== inx-12 – Innexin-12 in Caenorhabditis elegans ==

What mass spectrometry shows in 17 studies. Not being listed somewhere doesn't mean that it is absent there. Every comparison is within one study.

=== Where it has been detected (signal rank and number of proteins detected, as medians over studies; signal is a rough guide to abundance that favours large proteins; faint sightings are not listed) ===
• L4 larva: rank 1000 of 6000 (1 study)
• whole animal: rank 1300 of 5500 (2 studies, 1200 to 1400)
• young adult: rank 1800 of 5200 (2 studies, 1000 to 2600)
• whole organism: rank 2300 of 5100 (3 studies, 1600 to 2700)
• larva: rank 1900 of 3300 (1 study)
• whole body: rank 2500 of 5200 (6 studies, 1400 to 3400)

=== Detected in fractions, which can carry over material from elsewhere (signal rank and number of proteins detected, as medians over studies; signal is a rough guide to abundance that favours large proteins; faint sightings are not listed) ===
• L4 larva, mitochondria: rank 630 of 5900 (1 study)

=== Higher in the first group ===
• day 15 vs day 1 of adulthood, wild type [whole adult C. elegans worms]: 1.8x (n=4)
• 200 µg/mL silica nanoparticles vs water mock control [whole 4-day-old adult Caenorhabditis elegans EG1285 unc-47p::GFP GABAergic reporter worms]: 1.9x (n=6)

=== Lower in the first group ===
• day 5 vs day 1 of adulthood, wild type [whole adult C. elegans worms]: 2.1x (n=4)
• daf-2(e1370) vs wild type, both at day 15 of adulthood [whole adult C. elegans worms]: 1.7x (n=4)

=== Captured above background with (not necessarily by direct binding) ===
• SUTU-7::TurboID pull-down vs rab-3 promoter TurboID control pull-down [streptavidin pull-downs from whole-worm lysates of Caenorhabditis elegans]: quantified only in SUTU-7 TurboID (n=3)
• SUTU-7::TurboID pull-down vs SEC-61.B TurboID control [streptavidin pull-downs of biotinylated proteins from whole L4/young adult Caenorhabditis elegans MP3 strain]: 3.9x (n=3)
• SUTU-7::TurboID pull-down in maco-1 mutant vs SEC-61.B TurboID control [streptavidin pull-downs of biotinylated proteins from whole L4/young adult Caenorhabditis elegans MP3 strain]: 3.2x (n=3)